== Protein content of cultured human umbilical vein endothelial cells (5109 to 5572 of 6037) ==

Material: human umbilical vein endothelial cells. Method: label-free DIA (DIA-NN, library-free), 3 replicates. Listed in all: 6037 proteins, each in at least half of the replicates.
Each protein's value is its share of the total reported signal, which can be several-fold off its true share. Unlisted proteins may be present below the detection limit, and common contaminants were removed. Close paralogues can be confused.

5109. HCFC2 [Q9Y5Z7]	5.9 ppm
5110. ATP13A3 [Q9H7F0]	5.9 ppm
5111. SMARCD1 [Q96GM5]	5.9 ppm
5112. ARB2A [Q8WUF8]	5.9 ppm
5113. ITGA4 [P13612]	5.9 ppm, detected in 2 of 3
5114. HABP4 [Q5JVS0]	5.8 ppm
5115. SPTBN2 [O15020]	5.8 ppm
5116. KHNYN [O15037]	5.8 ppm
5117. GPATCH8 [Q9UKJ3]	5.8 ppm
5118. PCBD2 [Q9H0N5]	5.8 ppm
5119. BLTP2 [Q14667]	5.8 ppm
5120. CCDC9 [Q9Y3X0]	5.8 ppm
5121. Mgu [P10746]	5.8 ppm
5122. UBASH3B [Q8TF42]	5.8 ppm
5123. PCBD1 [P61457]	5.8 ppm
5124. MTHFR [P42898]	5.8 ppm
5125. RIMOC1 [A6NDU8]	5.8 ppm, detected in 2 of 3
5126. MIGA2 [Q7L4E1]	5.8 ppm
5127. BMP2K [Q9NSY1]	5.8 ppm
5128. KDM5C [P41229]	5.8 ppm
5129. EIF2AK4 [Q9P2K8]	5.8 ppm
5130. HAUS5 [O94927]	5.8 ppm
5131. PGPEP1 [Q9NXJ5]	5.8 ppm, detected in 2 of 3
5132. DPH1 [Q9BZG8]	5.7 ppm
5133. UBXN8 [O00124]	5.7 ppm
5134. C9orf78 [Q9NZ63]	5.7 ppm
5135. WRN [Q14191]	5.7 ppm, detected in 2 of 3
5136. TUSC3 [Q13454]	5.7 ppm
5137. SLC1A4 [P43007]	5.7 ppm, detected in 2 of 3
5138. NCAPG [Q9BPX3]	5.7 ppm, detected in 2 of 3
5139. DENND4A [Q7Z401]	5.7 ppm
5140. NQO2 [P16083]	5.7 ppm
5141. NTSR1 [P30989]	5.7 ppm
5142. FBXL6 [Q8N531]	5.7 ppm
5143. RALGAPA1 [Q6GYQ0]	5.7 ppm
5144. DPH7 [Q9BTV6]	5.7 ppm, detected in 2 of 3
5145. JAK2 [O60674]	5.7 ppm
5146. TMEM237 [Q96Q45]	5.7 ppm
5147. SH2B1 [Q9NRF2]	5.7 ppm
5148. STRADA [Q7RTN6]	5.6 ppm
5149. DUSP22 [Q9NRW4]	5.6 ppm
5150. SLMAP [Q14BN4]	5.6 ppm
5151. TBC1D7 [Q9P0N9]	5.6 ppm
5152. ATF7 [P17544]	5.6 ppm
5153. DENND5B [Q6ZUT9]	5.6 ppm
5154. MED25 [Q71SY5]	5.6 ppm
5155. DUSP12 [Q9UNI6]	5.6 ppm
5156. RCOR3/RCOR1 [Q9P2K3]	5.6 ppm
5157. PTCD1 [O75127]	5.6 ppm
5158. ZBTB33 [Q86T24]	5.6 ppm
5159. CDR2L [Q86X02]	5.6 ppm
5160. ZDHHC12 [Q96GR4]	5.6 ppm
5161. HECTD4 [Q9Y4D8]	5.6 ppm
5162. CASP9 [P55211]	5.6 ppm, detected in 2 of 3
5163. KNTC1 [P50748]	5.6 ppm
5164. DHX34 [Q14147]	5.6 ppm, detected in 2 of 3
5165. PHACTR4 [Q8IZ21]	5.5 ppm, detected in 2 of 3
5166. PSTPIP2 [Q9H939]	5.5 ppm
5167. ELP2 [Q6IA86]	5.5 ppm
5168. CPEB4/CPEB2 [Q17RY0]	5.5 ppm
5169. CTCF [P49711]	5.5 ppm
5170. PLXNB1 [O43157]	5.5 ppm
5171. STOML1 [Q9UBI4]	5.5 ppm
5172. PUM2 [Q8TB72]	5.5 ppm
5173. ZNG1F/ZNG1B/ZNG1A [Q4V339]	5.5 ppm
5174. STK17A [Q9UEE5]	5.5 ppm
5175. DPF3 [Q92784]	5.5 ppm
5176. KCTD9 [Q7L273]	5.5 ppm
5177. DCTPP1 [Q9H773]	5.5 ppm
5178. ZMIZ2/ZMIZ1 [Q8NF64]	5.5 ppm, detected in 2 of 3
5179. UBXN2A [P68543]	5.5 ppm
5180. C1GALT1 [Q9NS00]	5.4 ppm
5181. CC2D1B [Q5T0F9]	5.4 ppm
5182. ARHGAP35 [Q9NRY4]	5.4 ppm
5183. BORCS5 [Q969J3]	5.4 ppm
5184. ELF1 [P32519]	5.4 ppm
5185. CUX1 [Q13948]	5.4 ppm, detected in 2 of 3
5186. MICALL2 [Q8IY33]	5.4 ppm
5187. CGGBP1 [Q9UFW8]	5.4 ppm
5188. BRD2 [P25440]	5.4 ppm
5189. C15orf40 [Q8WUR7]	5.4 ppm
5190. DGKZ [Q13574]	5.4 ppm
5191. ST6GALNAC4 [Q9H4F1]	5.4 ppm
5192. OSGEPL1 [Q9H4B0]	5.4 ppm
5193. ASB6 [Q9NWX5]	5.4 ppm
5194. XKR6 [Q5GH73]	5.3 ppm
5195. COA6 [Q5JTJ3]	5.3 ppm
5196. MMADHC [Q9H3L0]	5.3 ppm
5197. DMAC2 [Q9NW81]	5.3 ppm
5198. LRRC58 [Q96CX6]	5.3 ppm
5199. PCDHGB5 [Q9Y5G0]	5.3 ppm, detected in 2 of 3
5200. SP1 [P08047]	5.3 ppm
5201. PHKA2 [P46019]	5.3 ppm, detected in 2 of 3
5202. ZNF281 [Q9Y2X9]	5.3 ppm
5203. ADCK1 [Q86TW2]	5.3 ppm
5204. TRMT11 [Q7Z4G4]	5.3 ppm
5205. LIMD2 [Q9BT23]	5.3 ppm
5206. CHAF1A [Q13111]	5.3 ppm, detected in 2 of 3
5207. DNAJC14 [Q6Y2X3]	5.3 ppm
5208. MPZL1 [O95297]	5.3 ppm
5209. ORMDL2/ORMDL1 [Q53FV1]	5.3 ppm
5210. COL20A1 [Q9P218]	5.3 ppm, detected in 2 of 3
5211. OSBPL1A [Q9BXW6]	5.3 ppm
5212. UQCC5 [Q8WVI0]	5.2 ppm
5213. PEX26 [Q7Z412]	5.2 ppm, detected in 2 of 3
5214. CAMKK2 [Q96RR4]	5.2 ppm
5215. GDPD1 [Q8N9F7]	5.2 ppm
5216. C2CD2L [O14523]	5.2 ppm
5217. MPHOSPH6 [Q99547]	5.2 ppm
5218. AKAP17A [Q02040]	5.2 ppm
5219. PLEKHO1 [Q53GL0]	5.2 ppm
5220. C7orf25 [Q9BPX7]	5.2 ppm
5221. POLR2M [P0CAP2]	5.2 ppm, detected in 2 of 3
5222. MAP2 [P11137]	5.2 ppm
5223. RTN4IP1 [Q8WWV3]	5.2 ppm
5224. SLC20A2 [Q08357]	5.2 ppm
5225. FGD6 [Q6ZV73]	5.2 ppm
5226. SMAD5 [Q99717]	5.2 ppm
5227. TRPV4 [Q9HBA0]	5.2 ppm
5228. ABHD13 [Q7L211]	5.1 ppm, detected in 2 of 3
5229. ANKRD13A [Q8IZ07]	5.1 ppm
5230. ADGRG6 [Q86SQ4]	5.1 ppm
5231. ITPR1 [Q14643]	5.1 ppm, detected in 2 of 3
5232. ORC3 [Q9UBD5]	5.1 ppm
5233. CRLF3 [Q8IUI8]	5.1 ppm
5234. ATG13 [O75143]	5.1 ppm
5235. SIGIRR [Q6IA17]	5.1 ppm
5236. CHD1L [Q86WJ1]	5.1 ppm
5237. EXT1 [Q16394]	5.1 ppm
5238. NFU1 [Q9UMS0]	5.1 ppm, detected in 2 of 3
5239. HEATR5A [Q86XA9]	5.1 ppm
5240. TRIR [Q9BQ61]	5.1 ppm
5241. FAM98C [Q17RN3]	5.1 ppm
5242. GPATCH4 [Q5T3I0]	5 ppm, detected in 2 of 3
5243. ABCB4 [P21439]	5 ppm
5244. DNAJC21 [Q5F1R6]	5 ppm
5245. ABCB8 [Q9NUT2]	5 ppm
5246. RGS12 [O14924]	5 ppm
5247. FKBP1B [P68106]	5 ppm, detected in 2 of 3
5248. HPS6 [Q86YV9]	5 ppm
5249. NSMAF [Q92636]	5 ppm
5250. DOK1 [Q99704]	5 ppm
5251. CADM4 [Q8NFZ8]	5 ppm
5252. KLHDC8B [Q8IXV7]	5 ppm
5253. DDX59 [Q5T1V6]	5 ppm
5254. TTI1 [O43156]	5 ppm
5255. JUND [P17535]	5 ppm
5256. MRAS [O14807]	5 ppm
5257. CUEDC1 [Q9NWM3]	5 ppm
5258. SH3TC1 [Q8TE82]	5 ppm
5259. AKT2 [P31751]	5 ppm
5260. CASP1 [P29466]	5 ppm
5261. ACP6 [Q9NPH0]	4.9 ppm, detected in 2 of 3
5262. POLG [P54098]	4.9 ppm
5263. NATD1 [Q8N6N6]	4.9 ppm
5264. CHD8 [Q9HCK8]	4.9 ppm
5265. FPGT [O14772]	4.9 ppm
5266. DMXL1 [Q9Y485]	4.9 ppm
5267. KLHDC4 [Q8TBB5]	4.9 ppm
5268. FGFR1 [P11362]	4.9 ppm, detected in 2 of 3
5269. RBM23 [Q86U06]	4.9 ppm, detected in 2 of 3
5270. FAM76B/FAM76A [Q5HYJ3]	4.9 ppm, detected in 2 of 3
5271. ZNF609 [O15014]	4.9 ppm
5272. GTPBP3 [Q969Y2]	4.9 ppm
5273. SLC25A26 [Q70HW3]	4.9 ppm
5274. LRRC41 [Q15345]	4.9 ppm
5275. NGRN [Q9NPE2]	4.9 ppm
5276. UBE2A [P49459]	4.9 ppm
5277. MED8 [Q96G25]	4.9 ppm, detected in 2 of 3
5278. CLCN7 [P51798]	4.8 ppm
5279. EYA3 [Q99504]	4.8 ppm
5280. RAPGEF3 [O95398]	4.8 ppm, detected in 2 of 3
5281. USP38 [Q8NB14]	4.8 ppm
5282. COL6A1 [P12109]	4.8 ppm
5283. NAGPA [Q9UK23]	4.8 ppm, detected in 2 of 3
5284. SINHCAF [Q9NP50]	4.8 ppm
5285. KMT2B [Q9UMN6]	4.8 ppm, detected in 2 of 3
5286. GIMAP6 [Q6P9H5]	4.8 ppm
5287. TANC2 [Q9HCD6]	4.8 ppm
5288. XIAP [P98170]	4.8 ppm
5289. ATRN [O75882]	4.8 ppm
5290. SLC25A14/SLC25A30 [O95258]	4.8 ppm, detected in 2 of 3
5291. SLU7 [O95391]	4.8 ppm
5292. DCUN1D3 [Q8IWE4]	4.8 ppm
5293. TPPP3 [Q9BW30]	4.7 ppm
5294. PLCB1 [Q9NQ66]	4.7 ppm
5295. ALDH1A3 [P47895]	4.7 ppm, detected in 2 of 3
5296. SESTD1 [Q86VW0]	4.7 ppm
5297. MEST [Q5EB52]	4.7 ppm, detected in 2 of 3
5298. GMFB [P60983]	4.7 ppm
5299. PRPF18 [Q99633]	4.7 ppm, detected in 2 of 3
5300. NFRKB [Q6P4R8]	4.7 ppm
5301. MCL1 [Q07820]	4.7 ppm
5302. TRIM4 [Q9C037]	4.7 ppm
5303. NUDT8 [Q8WV74]	4.7 ppm
5304. OARD1 [Q9Y530]	4.7 ppm
5305. RND3 [P61587]	4.7 ppm
5306. TTC38 [Q5R3I4]	4.7 ppm
5307. UPRT [Q96BW1]	4.7 ppm
5308. TASOR2 [Q5VWN6]	4.7 ppm, detected in 2 of 3
5309. ZFP36L1 [Q07352]	4.7 ppm, detected in 2 of 3
5310. ZNF800 [Q2TB10]	4.7 ppm
5311. FBRS [Q9HAH7]	4.7 ppm
5312. DCAF16 [Q9NXF7]	4.7 ppm
5313. ALS2 [Q96Q42]	4.7 ppm
5314. CHAF1B [Q13112]	4.7 ppm, detected in 2 of 3
5315. CNNM3 [Q8NE01]	4.7 ppm
5316. CRYBG3 [Q68DQ2]	4.7 ppm
5317. MED13L [Q71F56]	4.7 ppm, detected in 2 of 3
5318. KIF4A [O95239]	4.6 ppm
5319. LYRM4 [Q9HD34]	4.6 ppm
5320. FHL3 [Q13643]	4.6 ppm, detected in 2 of 3
5321. LZTFL1 [Q9NQ48]	4.6 ppm, detected in 2 of 3
5322. SLC39A14 [Q15043]	4.6 ppm
5323. SLC25A25 [Q6KCM7]	4.6 ppm
5324. FEM1B [Q9UK73]	4.6 ppm
5325. STK4 [Q13043]	4.6 ppm
5326. PARD3 [Q8TEW0]	4.6 ppm, detected in 2 of 3
5327. UBE2B [P63146]	4.6 ppm, detected in 2 of 3
5328. ARMCX4 [Q5H9R4]	4.6 ppm
5329. AIFM2 [Q9BRQ8]	4.6 ppm, detected in 2 of 3
5330. PDXP [Q96GD0]	4.6 ppm
5331. PYROXD1 [Q8WU10]	4.6 ppm, detected in 2 of 3
5332. GOLGA1 [Q92805]	4.6 ppm
5333. SZRD1 [Q7Z422]	4.6 ppm, detected in 2 of 3
5334. DOHH [Q9BU89]	4.6 ppm, detected in 2 of 3
5335. KMT2D [O14686]	4.6 ppm, detected in 2 of 3
5336. RAVER2 [Q9HCJ3]	4.6 ppm
5337. GRB14 [Q14449]	4.6 ppm
5338. CLSTN1 [O94985]	4.6 ppm
5339. TSC1 [Q92574]	4.6 ppm
5340. CAAP1 [Q9H8G2]	4.6 ppm, detected in 2 of 3
5341. SORT1 [Q99523]	4.5 ppm, detected in 2 of 3
5342. MITD1 [Q8WV92]	4.5 ppm
5343. CELSR2 [Q9HCU4]	4.5 ppm, detected in 2 of 3
5344. SUZ12 [Q15022]	4.5 ppm, detected in 2 of 3
5345. HNRNPCL3/HNRNPCL1/HNRNPCL4 [B7ZW38]	4.5 ppm, detected in 2 of 3
5346. IVNS1ABP [Q9Y6Y0]	4.5 ppm
5347. RICTOR [Q6R327]	4.5 ppm
5348. SNX19 [Q92543]	4.5 ppm, detected in 2 of 3
5349. GTPBP8 [Q8N3Z3]	4.5 ppm
5350. MADD [Q8WXG6]	4.5 ppm
5351. CCDC71L [Q8N9Z2]	4.5 ppm
5352. CNOT4 [O95628]	4.5 ppm
5353. IFT46 [Q9NQC8]	4.5 ppm, detected in 2 of 3
5354. MON1A [Q86VX9]	4.5 ppm, detected in 2 of 3
5355. FBXW11 [Q9UKB1]	4.5 ppm
5356. NOCT [Q9UK39]	4.5 ppm
5357. GCC2 [Q8IWJ2]	4.5 ppm
5358. ARHGEF40 [Q8TER5]	4.5 ppm
5359. PLS1 [Q14651]	4.4 ppm
5360. RUFY3 [Q7L099]	4.4 ppm
5361. VANGL1 [Q8TAA9]	4.4 ppm
5362. EPHX4 [Q8IUS5]	4.4 ppm
5363. N4BP1 [O75113]	4.4 ppm, detected in 2 of 3
5364. STX6 [O43752]	4.4 ppm
5365. ATP2B1 [P20020]	4.4 ppm
5366. TMTC4/TMTC3 [Q5T4D3]	4.4 ppm
5367. KATNA1 [O75449]	4.4 ppm
5368. CIBAR1 [A1XBS5]	4.4 ppm
5369. TMEM231 [Q9H6L2]	4.4 ppm, detected in 2 of 3
5370. ZYG11B [Q9C0D3]	4.4 ppm
5371. ST7 [Q9NRC1]	4.4 ppm
5372. NFKB2 [Q00653]	4.4 ppm
5373. TWSG1 [Q9GZX9]	4.4 ppm, detected in 2 of 3
5374. COQ6 [Q9Y2Z9]	4.4 ppm, detected in 2 of 3
5375. DOP1B [Q9Y3R5]	4.4 ppm
5376. CEP131 [Q9UPN4]	4.4 ppm
5377. CARNMT1 [Q8N4J0]	4.4 ppm
5378. GGA3 [Q9NZ52]	4.4 ppm
5379. KSR1 [Q8IVT5]	4.4 ppm
5380. MAP3K20 [Q9NYL2]	4.4 ppm
5381. RFX5 [P48382]	4.4 ppm, detected in 2 of 3
5382. NFYA [P23511]	4.4 ppm
5383. SBF2 [Q86WG5]	4.3 ppm
5384. KCNMA1 [Q12791]	4.3 ppm
5385. PPCDC [Q96CD2]	4.3 ppm, detected in 2 of 3
5386. TOMM40L [Q969M1]	4.3 ppm
5387. BICD1 [Q96G01]	4.3 ppm, detected in 2 of 3
5388. CYP2U1 [Q7Z449]	4.3 ppm
5389. PPP1R11 [O60927]	4.3 ppm
5390. IMPACT [Q9P2X3]	4.3 ppm
5391. CRTC2 [Q53ET0]	4.3 ppm
5392. PEX6 [Q13608]	4.3 ppm
5393. CIP2A [Q8TCG1]	4.3 ppm, detected in 2 of 3
5394. SRSF12 [Q8WXF0]	4.3 ppm, detected in 2 of 3
5395. NOL4L [Q96MY1]	4.3 ppm
5396. ITGA10 [O75578]	4.3 ppm, detected in 2 of 3
5397. SEC62 [Q99442]	4.3 ppm
5398. NDUFAF6 [Q330K2]	4.3 ppm, detected in 2 of 3
5399. PM20D2 [Q8IYS1]	4.3 ppm, detected in 2 of 3
5400. MOCS2 [O96007]	4.3 ppm
5401. PCDHGB4 [Q9UN71]	4.3 ppm, detected in 2 of 3
5402. ZFYVE26 [Q68DK2]	4.3 ppm
5403. ARMCX1 [Q9P291]	4.3 ppm, detected in 2 of 3
5404. GMFG/GMFB [O60234]	4.3 ppm, detected in 2 of 3
5405. TAF2 [Q6P1X5]	4.3 ppm, detected in 2 of 3
5406. DOLK [Q9UPQ8]	4.3 ppm, detected in 2 of 3
5407. MYO19 [Q96H55]	4.2 ppm
5408. ETS1 [P14921]	4.2 ppm
5409. MFSD3 [Q96ES6]	4.2 ppm
5410. PGGHG [Q32M88]	4.2 ppm
5411. HIF1AN [Q9NWT6]	4.2 ppm
5412. DUS1L [Q6P1R4]	4.2 ppm, detected in 2 of 3
5413. LNPK [Q9C0E8]	4.2 ppm
5414. CLP1 [Q92989]	4.2 ppm
5415. STK26 [Q9P289]	4.2 ppm
5416. SLC23A2 [Q9UGH3]	4.2 ppm, detected in 2 of 3
5417. LY9 [Q9HBG7]	4.2 ppm, detected in 2 of 3
5418. CD68 [P34810]	4.2 ppm
5419. TBC1D10A [Q9BXI6]	4.2 ppm
5420. PCMTD1 [Q96MG8]	4.2 ppm
5421. ANTXR1 [Q9H6X2]	4.2 ppm, detected in 2 of 3
5422. PPFIA3/PPFIA1 [O75145]	4.1 ppm
5423. C19orf47 [Q8N9M1]	4.1 ppm
5424. ERCC5 [P28715]	4.1 ppm, detected in 2 of 3
5425. MSL1 [Q68DK7]	4.1 ppm
5426. CBLL1 [Q75N03]	4.1 ppm
5427. NCAPH [Q15003]	4.1 ppm
5428. MT-ND3 [P03897]	4.1 ppm
5429. KLHDC3 [Q9BQ90]	4.1 ppm
5430. TMEM267 [Q0VDI3]	4.1 ppm, detected in 2 of 3
5431. FKRP [Q9H9S5]	4.1 ppm
5432. CLCN5 [P51795]	4.1 ppm, detected in 2 of 3
5433. B9D1 [Q9UPM9]	4.1 ppm
5434. CWF19L2 [Q2TBE0]	4.1 ppm, detected in 2 of 3
5435. PANK1/PANK3 [Q8TE04]	4.1 ppm, detected in 2 of 3
5436. KAT8 [Q9H7Z6]	4.1 ppm, detected in 2 of 3
5437. NR2F6 [P10588]	4 ppm
5438. DYNC2H1 [Q8NCM8]	4 ppm, detected in 2 of 3
5439. CLCN4/CLCN5 [P51793]	4 ppm, detected in 2 of 3
5440. BECN1 [Q14457]	4 ppm
5441. SUMO1 [P63165]	4 ppm, detected in 2 of 3
5442. VPS37A [Q8NEZ2]	4 ppm
5443. ALKBH4 [Q9NXW9]	4 ppm, detected in 2 of 3
5444. URGCP [Q8TCY9]	4 ppm
5445. BIRC2 [Q13490]	4 ppm
5446. DERPC [P0CG12]	4 ppm
5447. MAD2L1 [Q13257]	4 ppm
5448. TAF1 [P21675]	4 ppm, detected in 2 of 3
5449. KLHDC2 [Q9Y2U9]	4 ppm
5450. EPS8 [Q12929]	4 ppm, detected in 2 of 3
5451. RHOBTB3 [O94955]	4 ppm, detected in 2 of 3
5452. SGMS1 [Q86VZ5]	4 ppm, detected in 2 of 3
5453. BEND3 [Q5T5X7]	4 ppm, detected in 2 of 3
5454. NPHP3 [Q7Z494]	4 ppm
5455. TUT1 [Q9H6E5]	4 ppm
5456. OSTM1 [Q86WC4]	4 ppm
5457. BCAR3 [O75815]	3.9 ppm
5458. IQGAP3 [Q86VI3]	3.9 ppm
5459. PFDN5 [Q99471]	3.9 ppm, detected in 2 of 3
5460. IPO13 [O94829]	3.9 ppm
5461. RAB25 [P57735]	3.9 ppm, detected in 2 of 3
5462. ACY1 [Q03154]	3.9 ppm, detected in 2 of 3
5463. TCF20 [Q9UGU0]	3.9 ppm, detected in 2 of 3
5464. RBPMS [Q93062]	3.9 ppm
5465. FAM124B [Q9H5Z6]	3.9 ppm, detected in 2 of 3
5466. NHSL2 [Q5HYW2]	3.9 ppm, detected in 2 of 3
5467. SETD2 [Q9BYW2]	3.9 ppm, detected in 2 of 3
5468. CSNK1G3 [Q9Y6M4]	3.9 ppm
5469. SFSWAP [Q12872]	3.9 ppm
5470. AURKA [O14965]	3.9 ppm, detected in 2 of 3
5471. NSRP1 [Q9H0G5]	3.9 ppm, detected in 2 of 3
5472. DIP2A [Q14689]	3.9 ppm
5473. PLCL2 [Q9UPR0]	3.9 ppm, detected in 2 of 3
5474. SCAP [Q12770]	3.9 ppm, detected in 2 of 3
5475. S1PR3 [Q99500]	3.9 ppm, detected in 2 of 3
5476. TATDN3 [Q17R31]	3.9 ppm, detected in 2 of 3
5477. PPP2R3A [Q06190]	3.8 ppm
5478. SLC39A9 [Q9NUM3]	3.8 ppm
5479. ANK3 [Q12955]	3.8 ppm
5480. DTNA [Q9Y4J8]	3.8 ppm, detected in 2 of 3
5481. RTL8C [A6ZKI3]	3.8 ppm
5482. ABCA6 [Q8N139]	3.8 ppm
5483. CCSER2 [Q9H7U1]	3.8 ppm
5484. SPIRE1 [Q08AE8]	3.8 ppm
5485. CEP135 [Q66GS9]	3.8 ppm
5486. FAM174B [Q3ZCQ3]	3.8 ppm
5487. TNRC6B [Q9UPQ9]	3.8 ppm
5488. FBXO3 [Q9UK99]	3.8 ppm
5489. NSUN5 [Q96P11]	3.8 ppm
5490. TYW1 [Q9NV66]	3.8 ppm, detected in 2 of 3
5491. GSTT1 [P30711]	3.7 ppm, detected in 2 of 3
5492. UNC119 [Q13432]	3.7 ppm
5493. RBFA [Q8N0V3]	3.7 ppm
5494. RABGGTB [P53611]	3.7 ppm, detected in 2 of 3
5495. ETFRF1 [Q6IPR1]	3.7 ppm, detected in 2 of 3
5496. KLHL12 [Q53G59]	3.7 ppm, detected in 2 of 3
5497. ZHX1 [Q9UKY1]	3.7 ppm
5498. TDRD3 [Q9H7E2]	3.7 ppm
5499. TMEM98 [Q9Y2Y6]	3.7 ppm, detected in 2 of 3
5500. CHD7 [Q9P2D1]	3.7 ppm, detected in 2 of 3
5501. VAT1L [Q9HCJ6]	3.7 ppm, detected in 2 of 3
5502. KLHL6 [Q8WZ60]	3.7 ppm, detected in 2 of 3
5503. GM2A [P17900]	3.7 ppm
5504. ZFP91 [Q96JP5]	3.7 ppm
5505. SNX14 [Q9Y5W7]	3.7 ppm
5506. TRMT2B [Q96GJ1]	3.7 ppm
5507. WDR35 [Q9P2L0]	3.7 ppm
5508. TMT1A [Q9H8H3]	3.7 ppm, detected in 2 of 3
5509. ZBTB8OS [Q8IWT0]	3.7 ppm
5510. MGA [Q8IWI9]	3.7 ppm, detected in 2 of 3
5511. RDH10 [Q8IZV5]	3.7 ppm
5512. ZMYM1 [Q5SVZ6]	3.6 ppm, detected in 2 of 3
5513. CD320 [Q9NPF0]	3.6 ppm, detected in 2 of 3
5514. ACTR5 [Q9H9F9]	3.6 ppm
5515. ARRDC1 [Q8N5I2]	3.6 ppm
5516. HOXB9/HOXD9/HOXD10/… [P17482]	3.6 ppm, detected in 2 of 3
5517. ACAD10 [Q6JQN1]	3.6 ppm
5518. PEX12 [O00623]	3.6 ppm, detected in 2 of 3
5519. SHE [Q5VZ18]	3.6 ppm, detected in 2 of 3
5520. PHF23 [Q9BUL5]	3.5 ppm
5521. RNASEH2A [O75792]	3.5 ppm
5522. PCDHGB6/PCDHGA10 [Q9Y5F9]	3.5 ppm
5523. LPIN2 [Q92539]	3.5 ppm
5524. SGCB [Q16585]	3.5 ppm
5525. HLTF [Q14527]	3.5 ppm
5526. PTEN [P60484]	3.5 ppm
5527. GAS2L1 [Q99501]	3.5 ppm
5528. PPP1R37 [O75864]	3.5 ppm
5529. SYN3 [O14994]	3.5 ppm, detected in 2 of 3
5530. PREX2 [Q70Z35]	3.5 ppm
5531. SLC26A6 [Q9BXS9]	3.5 ppm, detected in 2 of 3
5532. PAPOLG [Q9BWT3]	3.5 ppm
5533. RHBDD1 [Q8TEB9]	3.5 ppm
5534. ADGB [Q8N7X0]	3.5 ppm, detected in 2 of 3
5535. SLC29A3 [Q9BZD2]	3.5 ppm
5536. TPX2 [Q9ULW0]	3.5 ppm
5537. BCAS2 [O75934]	3.5 ppm
5538. CLCN6 [P51797]	3.5 ppm, detected in 2 of 3
5539. SARAF [Q96BY9]	3.5 ppm, detected in 2 of 3
5540. ZMYND11 [Q15326]	3.5 ppm
5541. OGFRL1 [Q5TC84]	3.5 ppm, detected in 2 of 3
5542. METTL15 [A6NJ78]	3.5 ppm, detected in 2 of 3
5543. TLE3 [Q04726]	3.5 ppm, detected in 2 of 3
5544. EVI5L [Q96CN4]	3.5 ppm
5545. SURF6 [O75683]	3.5 ppm
5546. PLEKHA3 [Q9HB20]	3.5 ppm
5547. SLC35D2 [Q76EJ3]	3.5 ppm, detected in 2 of 3
5548. FBXO11 [Q86XK2]	3.5 ppm
5549. ITPK1 [Q13572]	3.5 ppm, detected in 2 of 3
5550. FOSL2 [P15408]	3.4 ppm, detected in 2 of 3
5551. KIF11 [P52732]	3.4 ppm
5552. MED12L/MED12 [Q86YW9]	3.4 ppm
5553. FRY [Q5TBA9]	3.4 ppm
5554. PLEK2 [Q9NYT0]	3.4 ppm, detected in 2 of 3
5555. KBTBD4 [Q9NVX7]	3.4 ppm, detected in 2 of 3
5556. FABP4 [P15090]	3.4 ppm
5557. TLK2 [Q86UE8]	3.4 ppm
5558. ZNF428 [Q96B54]	3.4 ppm, detected in 2 of 3
5559. KHDC4 [Q7Z7F0]	3.4 ppm
5560. AHCYL2 [Q96HN2]	3.4 ppm
5561. SURF2 [Q15527]	3.4 ppm
5562. SIMC1 [Q8NDZ2]	3.4 ppm
5563. RBM47 [A0AV96]	3.4 ppm
5564. FBXO28 [Q9NVF7]	3.4 ppm, detected in 2 of 3
5565. ACOT2 [P49753]	3.4 ppm, detected in 2 of 3
5566. ORMDL3 [Q8N138]	3.4 ppm, detected in 2 of 3
5567. PXMP4 [Q9Y6I8]	3.4 ppm
5568. NFKBIB [Q15653]	3.4 ppm, detected in 2 of 3
5569. FNBP1 [Q96RU3]	3.4 ppm, detected in 2 of 3
5570. AK6 [Q9Y3D8]	3.4 ppm
5571. NSD2 [O96028]	3.3 ppm
5572. IFT172 [Q9UG01]	3.3 ppm